Dlg1 knockout and the ciliary proximity proteome of mouse IMCD3 kidney cells

DLG1 is a membrane-associated scaffold of the Scribble polarity complex. It was knocked out by CRISPR/Cas9 in IMCD3 mouse kidney collecting-duct cells that express BioID2 fused to the ciliary-membrane-targeting N-terminus of NPHP3. After serum withdrawal to induce cilia and overnight biotin labelling, biotinylated proteins were pulled down with streptavidin. The knockout and wild-type lines were compared to see which proteins are labelled less near the cilium when DLG1 is lost.

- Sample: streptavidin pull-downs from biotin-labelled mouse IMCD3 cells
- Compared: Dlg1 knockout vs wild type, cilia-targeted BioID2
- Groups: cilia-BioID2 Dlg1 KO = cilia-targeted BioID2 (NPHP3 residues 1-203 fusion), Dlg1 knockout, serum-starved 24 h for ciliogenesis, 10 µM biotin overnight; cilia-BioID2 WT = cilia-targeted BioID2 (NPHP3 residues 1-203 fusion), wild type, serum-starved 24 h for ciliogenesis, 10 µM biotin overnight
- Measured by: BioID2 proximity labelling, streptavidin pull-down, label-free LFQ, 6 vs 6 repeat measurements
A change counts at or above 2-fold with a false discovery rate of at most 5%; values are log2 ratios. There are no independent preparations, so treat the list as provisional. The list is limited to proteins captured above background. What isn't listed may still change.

Of 1500 proteins tested, none was higher and 45 lower in “cilia-BioID2 Dlg1 KO” than in “cilia-BioID2 WT”.

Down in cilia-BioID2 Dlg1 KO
Gene name,Description,Log2 fold change,Same direction in
Dlg1,Disks large homolog 1,-2.8,4/5
Traf3ip1,TRAF3-interacting protein 1,-2.3,6/6
Lca5,Lebercilin,-2.2,6/6
Sipa1l3,Signal-induced proliferation-associated 1-like protein 3,-1.9,6/6
Usp53,Ubiquitin carboxyl-terminal hydrolase 53,-1.9,6/6
Pcm1,Pericentriolar material 1 protein,-1.8,6/6
Erbin,Erbin,-1.8,6/6
Fam171a2,Protein FAM171A2,-1.8,6/6
Cobl,Protein cordon-bleu,-1.6,6/6
Ckap2,Cytoskeleton-associated protein 2,-1.6,5/5
Axin1,Axin-1,-1.6,5/5
Ift43,Intraflagellar transport protein 43 homolog,-1.6,6/6
Patj,InaD-like protein,-1.5,6/6
Pard3,Partitioning defective 3 homolog,-1.5,6/6
N4bp3,NEDD4-binding protein 3,-1.5,6/6
Pola2,DNA polymerase alpha subunit B,-1.5,6/6
Tjp3,Tight junction protein ZO-3,-1.5,6/6
Afdn,Afadin,-1.4,6/6
Plekha7,Pleckstrin homology domain-containing family A member 7,-1.4,6/6
Spry1,Protein sprouty homolog 1,-1.4,5/5
Cfap36,Cilia- and flagella-associated protein 36,-1.3,4/4
Ppp1r13b,Apoptosis-stimulating of p53 protein 1,-1.3,3/3
Nfx1,Transcriptional repressor NF-X1,-1.3,4/4
Washc2,WASH complex subunit 2,-1.3,6/6
Ccdc85c,Coiled-coil domain-containing protein 85C,-1.3,5/5
Lnpep,Leucyl-cystinyl aminopeptidase,-1.2,6/6
Ckap2l,Cytoskeleton-associated protein 2-like,-1.2,6/6
Scrib,Protein scribble homolog,-1.2,6/6
Farp2,"FERM, ARHGEF and pleckstrin domain-containing protein 2",-1.2,3/3
Magi3,"Membrane-associated guanylate kinase, WW and PDZ domain-containing protein 3",-1.2,6/6
Iqce,IQ domain-containing protein E,-1.2,6/6
Arhgap29,Rho GTPase-activating protein 29,-1.1,6/6
Gpbp1,Vasculin,-1.1,2/2
Lrrc1,Leucine-rich repeat-containing protein 1,-1.1,5/5
Pkp3,Plakophilin-3,-1.1,6/6
Tmem237,Transmembrane protein 237,-1.1,6/6
Ppl,Periplakin,-1.1,6/6
Ddx3x/D1Pas1,ATP-dependent RNA helicase DDX3X,-1.1,6/6
Dvl2,Segment polarity protein dishevelled homolog DVL-2,-1.1,6/6
Ptpn13,Tyrosine-protein phosphatase non-receptor type 13,-1.1,6/6
Spice1,Spindle and centriole-associated protein 1,-1.1,6/6
Ccdc88a,Girdin,-1.1,6/6
Efcab7,EF-hand calcium-binding domain-containing protein 7,-1.0,6/6

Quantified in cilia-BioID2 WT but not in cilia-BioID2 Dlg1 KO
Gene,Protein name,Replicates detected
Ccdc66,Coiled-coil domain-containing protein 66,6/6
Magi1,"Membrane-associated guanylate kinase, WW and PDZ domain-containing protein 1",5/6

Dlg1 itself is strongly reduced, as expected for the knockout. Ciliary proteins such as Traf3ip1, lebercilin, Ift43 and Cfap36 lose labelling, as do many DLG1-linked polarity and junction proteins such as Scrib, Patj, Pard3, Tjp3 and afadin; Magi1 and Ccdc66 were not detected in the knockout. The knockout is a single clone, and the six replicates per line are technical repeats. Lower labelling can mean either less of a protein reaching the cilium or less overall contact with the ciliary bait.